# Homo sapiens KIAA0754 – Microtubule actin crosslinking factor 1

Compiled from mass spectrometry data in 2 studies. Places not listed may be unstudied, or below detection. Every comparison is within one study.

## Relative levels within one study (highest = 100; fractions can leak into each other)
BT-549 cells 100, HCC1187 cells 51, HCC1937 cells 43, HCC1954 cells 36, down to LCC2 cells 21
HCC1143 cells 100, SUM149PT cells 74, MDA-MB-157 cells 70, HCC38 cells 58, down to HCC1419 cells 30

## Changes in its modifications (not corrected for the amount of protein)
S164 phosphorylation (A0A0A6YYJ5): cisplatin for 24 h vs untreated, V5-CT45 cells, in human OVCAR5 ovarian cancer cells: 2.1× higher (n=4)
S755 phosphorylation (A0A0A6YYJ5): cisplatin for 24 h vs untreated, V5-CT45 cells, in human OVCAR5 ovarian cancer cells: 2.2× lower (n=4)